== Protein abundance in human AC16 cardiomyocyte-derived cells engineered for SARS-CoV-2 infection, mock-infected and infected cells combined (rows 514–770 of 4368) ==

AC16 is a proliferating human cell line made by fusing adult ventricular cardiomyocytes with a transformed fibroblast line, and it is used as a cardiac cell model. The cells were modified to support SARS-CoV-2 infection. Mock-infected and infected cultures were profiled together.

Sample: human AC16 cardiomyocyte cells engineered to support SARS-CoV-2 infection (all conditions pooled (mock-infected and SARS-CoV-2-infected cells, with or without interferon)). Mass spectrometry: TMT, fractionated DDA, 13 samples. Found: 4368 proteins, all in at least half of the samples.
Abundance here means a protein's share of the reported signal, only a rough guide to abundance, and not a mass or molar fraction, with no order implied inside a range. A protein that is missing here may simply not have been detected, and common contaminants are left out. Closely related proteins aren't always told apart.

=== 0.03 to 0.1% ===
* ACAT2, Acetyl-CoA acetyltransferase, cytosolic
* ACO1, Cytoplasmic aconitate hydratase
* ACOT7, Cytosolic acyl coenzyme A thioester hydrolase
* ACTR2, Actin-related protein 2
* ADRM1, Proteasomal ubiquitin receptor ADRM1
* AHSA1, Activator of 90 kDa heat shock protein ATPase homolog 1
* AIMP1, Aminoacyl tRNA synthase complex-interacting multifunctional protein 1
* AK1, Adenylate kinase isoenzyme 1
* AKR1B1, Aldo-keto reductase family 1 member B1
* ALDH18A1, Delta-1-pyrroline-5-carboxylate synthase
* ALYREF, THO complex subunit 4
* ANP32A, Acidic leucine-rich nuclear phosphoprotein 32 family member A
* ANXA7, Annexin A7
* AP2A1, AP-2 complex subunit alpha-1
* AP3B1, AP-3 complex subunit beta-1
* APEX1, DNA repair nuclease/redox regulator APEX1
* ARPC2, Actin-related protein 2/3 complex subunit 2
* ARPC4, Actin-related protein 2/3 complex subunit 4
* ASPH, Aspartyl/asparaginyl beta-hydroxylase
* ATAD3A, ATPase family AAA domain-containing protein 3A
* ATP5PB, ATP synthase peripheral stalk subunit b, mitochondrial
* ATP5PO, ATP synthase peripheral stalk subunit OSCP, mitochondrial
* BANF1, Barrier-to-autointegration factor
* BAZ1B, Tyrosine-protein kinase BAZ1B
* BSG, Basigin
* CAD, Multifunctional protein CAD
* CAMK2D, Calcium/calmodulin-dependent protein kinase type II subunit delta
* CAND1, Cullin-associated NEDD8-dissociated protein 1
* CAPN2, Calpain-2 catalytic subunit
* CBX3, Chromobox protein homolog 3
* CDC5L, Cell division cycle 5-like protein
* CHCHD3, MICOS complex subunit MIC19
* CHMP4B, Charged multivesicular body protein 4b
* CLIP1, CAP-Gly domain-containing linker protein 1
* CMPK1, UMP-CMP kinase
* CNBP, CCHC-type zinc finger nucleic acid binding protein
* COLGALT1, Procollagen galactosyltransferase 1
* COPB1, Coatomer subunit beta
* COPS4, COP9 signalosome complex subunit 4
* CS, Citrate synthase, mitochondrial
* CSE1L, Exportin-2
* CSNK2A1/CSNK2A3, Casein kinase II subunit alpha
* CSNK2B, Casein kinase II subunit beta
* CSPG4, Chondroitin sulfate proteoglycan 4
* CTNND1, Catenin delta-1
* CTSB, Cathepsin B
* CTSD, Cathepsin D
* DAB2, Disabled homolog 2
* DAZAP1, DAZ-associated protein 1
* DCTN2, Dynactin subunit 2
* DDX18, ATP-dependent RNA helicase DDX18
* DDX19A, ATP-dependent RNA helicase DDX19A
* DDX42, ATP-dependent RNA helicase DDX42
* DLD, Dihydrolipoyl dehydrogenase, mitochondrial
* DLST, Dihydrolipoyllysine-residue succinyltransferase component of 2-oxoglutarate dehydrogenase complex, mitochondrial
* DNAJC8, DnaJ homolog subfamily C member 8
* DNAJC9, DnaJ homolog subfamily C member 9
* DPYSL3, Dihydropyrimidinase-related protein 3
* DTYMK, Thymidylate kinase
* DUT, Deoxyuridine 5'-triphosphate nucleotidohydrolase, mitochondrial
* DYNC1LI2, Cytoplasmic dynein 1 light intermediate chain 2
* ECHS1, Enoyl-CoA hydratase, mitochondrial
* EIF1/EIF1B, Eukaryotic translation initiation factor 1
* EIF3G, Eukaryotic translation initiation factor 3 subunit G
* EIF3H, Eukaryotic translation initiation factor 3 subunit H
* EIF3L, Eukaryotic translation initiation factor 3 subunit L
* EIF4G2, Eukaryotic translation initiation factor 4 gamma 2
* EIF5, Eukaryotic translation initiation factor 5
* ELOB, Elongin-B
* ELOC, Elongin-C
* ENO2, Gamma-enolase
* ERC1, ELKS/Rab6-interacting/CAST family member 1
* ERP29, Endoplasmic reticulum resident protein 29
* EWSR1, RNA-binding protein EWS
* FAM120A, Constitutive coactivator of PPAR-gamma-like protein 1
* FAM50A, Protein FAM50A
* FBL, rRNA 2'-O-methyltransferase fibrillarin
* FKBP10, Peptidyl-prolyl cis-trans isomerase FKBP10
* FKBP1A, Peptidyl-prolyl cis-trans isomerase FKBP1A
* FKBP3, Peptidyl-prolyl cis-trans isomerase FKBP3
* FTH1, Ferritin heavy chain
* GALNT2, Polypeptide N-acetylgalactosaminyltransferase 2
* GCN1, Stalled ribosome sensor GCN1
* GDI1, Rab GDP dissociation inhibitor alpha
* GFPT1, Glutamine--fructose-6-phosphate aminotransferase [isomerizing] 1
* GGH, Gamma-glutamyl hydrolase
* GLG1, Golgi apparatus protein 1
* GLO1, Lactoylglutathione lyase
* GLRX3, Glutaredoxin-3
* GNAI2, Guanine nucleotide-binding protein G(i) subunit alpha-2
* GNB2, Guanine nucleotide-binding protein G(I)/G(S)/G(T) subunit beta-2
* GNS, N-acetylglucosamine-6-sulfatase
* GOLGA3, Golgin subfamily A member 3
* GOLGB1, Golgin subfamily B member 1
* GTPBP4, GTP-binding protein 4
* H2AX, Histone H2AX
* H3C15, Histone H3.2
* HADHB, Trifunctional enzyme subunit beta, mitochondrial
* HLA-A, HLA class I histocompatibility antigen, A alpha chain
* HMGCS1, Hydroxymethylglutaryl-CoA synthase, cytoplasmic
* HNRNPF, Heterogeneous nuclear ribonucleoprotein F
* HNRNPH3, Heterogeneous nuclear ribonucleoprotein H3
* HP1BP3, Heterochromatin protein 1-binding protein 3
* HPRT1, Hypoxanthine-guanine phosphoribosyltransferase
* IFI16, Gamma-interferon-inducible protein 16
* IGF2BP2, Insulin-like growth factor 2 mRNA-binding protein 2
* ILF2, Interleukin enhancer-binding factor 2
* ILK, Scaffold protein ILK
* KHDRBS1, KH domain-containing, RNA-binding, signal transduction-associated protein 1
* KIF23, Kinesin-like protein KIF23
* KIF2C, Kinesin-like protein KIF2C
* KIF4A, Chromosome-associated kinesin KIF4A
* LAMB1, Laminin subunit beta-1
* LARP1, La-related protein 1
* LETM1, Mitochondrial proton/calcium exchanger protein
* LUC7L2, Putative RNA-binding protein Luc7-like 2
* MAGED2, Melanoma-associated antigen D2
* MANF, Mesencephalic astrocyte-derived neurotrophic factor
* MARCKS, Myristoylated alanine-rich C-kinase substrate
* MPRIP, Myosin phosphatase Rho-interacting protein
* MRTO4, mRNA turnover protein 4 homolog
* MT2A/MT1M/MT1G, Metallothionein-2
* MTA2, Metastasis-associated protein MTA2
* MTPN, Myotrophin
* MYBBP1A, Myb-binding protein 1A
* MYDGF, Myeloid-derived growth factor
* NAA15, N-alpha-acetyltransferase 15, NatA auxiliary subunit
* NAA50, N-alpha-acetyltransferase 50
* NAP1L4, Nucleosome assembly protein 1-like 4
* NCAPD2, Condensin complex subunit 1
* NDUFS1, NADH-ubiquinone oxidoreductase 75 kDa subunit, mitochondrial
* NIBAN2, Protein Niban 2
* NNT, NAD(P) transhydrogenase, mitochondrial
* NOP58, Nucleolar protein 58
* NQO1, NAD(P)H dehydrogenase [quinone] 1
* NSF, Vesicle-fusing ATPase
* NSFL1C, NSFL1 cofactor p47
* NUDT5, ADP-sugar pyrophosphatase
* NUP214, Nuclear pore complex protein Nup214
* P3H1, Prolyl 3-hydroxylase 1
* P4HA2, Prolyl 4-hydroxylase subunit alpha-2
* PAFAH1B1, Platelet-activating factor acetylhydrolase IB subunit beta
* PALLD, Palladin
* PAPSS2, Bifunctional 3'-phosphoadenosine 5'-phosphosulfate synthase 2
* PCMT1, Protein-L-isoaspartate(D-aspartate) O-methyltransferase
* PDAP1, 28 kDa heat- and acid-stable phosphoprotein
* PDCD5, Programmed cell death protein 5
* PDLIM5, PDZ and LIM domain protein 5
* PEA15, Astrocytic phosphoprotein PEA-15
* PFAS, Phosphoribosylformylglycinamidine synthase
* PFN2, Profilin
* PGD, 6-phosphogluconate dehydrogenase, decarboxylating
* PGLS, 6-phosphogluconolactonase
* PGM1, Phosphoglucomutase-1
* PLOD2, Procollagen-lysine,2-oxoglutarate 5-dioxygenase 2
* PPIF, Peptidyl-prolyl cis-trans isomerase F, mitochondrial
* PPM1G, Protein phosphatase 1G
* PRKCA, Protein kinase C alpha type
* PRPF19, Pre-mRNA-processing factor 19
* PRPF3, U4/U6 small nuclear ribonucleoprotein Prp3
* PRPF4, U4/U6 small nuclear ribonucleoprotein Prp4
* PRPF40A, Pre-mRNA-processing factor 40 homolog A
* PRPF6, Pre-mRNA-processing factor 6
* PRPS1/PRPS1L1, Ribose-phosphate pyrophosphokinase 1
* PSMA1, Proteasome subunit alpha type-1
* PSMA7, Proteasome subunit alpha type-7
* PSMC6, 26S proteasome regulatory subunit 10B
* PSMD2, 26S proteasome non-ATPase regulatory subunit 2
* PSMD3, 26S proteasome non-ATPase regulatory subunit 3
* PSMD4, 26S proteasome non-ATPase regulatory subunit 4
* PSME1, Proteasome activator complex subunit 1
* PSPC1, Paraspeckle component 1
* PTMA, Prothymosin alpha
* PXN, Paxillin
* PYGL, Glycogen phosphorylase, liver form
* RAB1A, Ras-related protein Rab-1A
* RAC1/RAC3, Ras-related C3 botulinum toxin substrate 1
* RAD23B, UV excision repair protein RAD23 homolog B
* RARS1, Arginine--tRNA ligase, cytoplasmic
* RBBP7, Histone-binding protein RBBP7
* RBM10, RNA-binding protein 10
* RBM25, RNA-binding protein 25
* RCN1, Reticulocalbin-1
* RNF20, E3 ubiquitin-protein ligase BRE1A
* ROCK2, Rho-associated protein kinase 2
* RPL10, Large ribosomal subunit protein uL16
* RPL11, Large ribosomal subunit protein uL5
* RPL15, Large ribosomal subunit protein eL15
* RPL18, Large ribosomal subunit protein eL18
* RPL18A, Large ribosomal subunit protein eL20
* RPL19, Large ribosomal subunit protein eL19
* RPL21, Large ribosomal subunit protein eL21
* RPL27, Large ribosomal subunit protein eL27
* RPL28, Large ribosomal subunit protein eL28
* RPL35A, Large ribosomal subunit protein eL33
* RPS10
* RPS14, Small ribosomal subunit protein uS11
* RPS16, Small ribosomal subunit protein uS9
* RPS20, Small ribosomal subunit protein uS10
* RPS24, Small ribosomal subunit protein eS24
* RPS27, Small ribosomal subunit protein eS27
* RPS9, Small ribosomal subunit protein uS4
* RSL1D1, Ribosomal L1 domain-containing protein 1
* SAE1, SUMO-activating enzyme subunit 1
* SARS1, Serine--tRNA ligase, cytoplasmic
* SCP2, Sterol carrier protein 2
* SEC22B, Vesicle-trafficking protein SEC22b
* SEC31A, Protein transport protein Sec31A
* SEPTIN11, Septin-11
* SERPINB2, Plasminogen activator inhibitor 2
* SF1, Splicing factor 1
* SF3A2, Splicing factor 3A subunit 2
* SF3B3, Splicing factor 3B subunit 3
* SH3BGRL, Adapter SH3BGRL
* SH3BGRL3, SH3 domain-binding glutamic acid-rich-like protein 3
* SLC3A2, Amino acid transporter heavy chain SLC3A2
* SMARCA5, SWI/SNF-related matrix-associated actin-dependent regulator of chromatin subfamily A member 5
* SNRNP70, U1 small nuclear ribonucleoprotein 70 kDa
* SNRPA, U1 small nuclear ribonucleoprotein A
* SNRPD2, Small nuclear ribonucleoprotein Sm D2
* SNX2, Sorting nexin-2
* SPATS2L, SPATS2-like protein
* SRP14, Signal recognition particle 14 kDa protein
* SRP68, Signal recognition particle subunit SRP68
* SRP72, Signal recognition particle subunit SRP72
* SRSF1, Serine/arginine-rich splicing factor 1
* SRSF6, Serine/arginine-rich splicing factor 6
* SRSF9, Serine/arginine-rich splicing factor 9
* SSRP1, FACT complex subunit SSRP1
* SUGT1, Protein SGT1 homolog
* TARDBP, TAR DNA-binding protein 43
* TCEA1, Transcription elongation factor A protein 1
* TCERG1, Transcription elongation regulator 1
* TFRC, Transferrin receptor protein 1
* TGFBI, Transforming growth factor-beta-induced protein ig-h3
* THOP1, Thimet oligopeptidase
* TJP1, Tight junction protein 1
* TK1, Thymidine kinase, cytosolic
* TOMM34, Mitochondrial import receptor subunit TOM34
* TPD52L2, Tumor protein D54
* TRA2B, Transformer-2 protein homolog beta
* TUBB8, Tubulin beta-8 chain
* U2AF2, Splicing factor U2AF 65 kDa subunit
* UBE2I, SUMO-conjugating enzyme UBC9
* UBE2L3/UBE2L5, Ubiquitin-conjugating enzyme E2 L3
* UBTF, Nucleolar transcription factor 1
* UCHL1, Ubiquitin carboxyl-terminal hydrolase isozyme L1
* UQCRC1, Cytochrome b-c1 complex subunit 1, mitochondrial
* USO1, General vesicular transport factor p115
* UTRN, Utrophin
* VAT1, Synaptic vesicle membrane protein VAT-1 homolog
* XRN2, 5'-3' exoribonuclease 2
* YBX1, Y-box-binding protein 1
* YTHDF3, YTH domain-containing family protein 3
* YWHAB, 14-3-3 protein beta/alpha
* YWHAH, 14-3-3 protein eta
* ZRANB2, Zinc finger Ran-binding domain-containing protein 2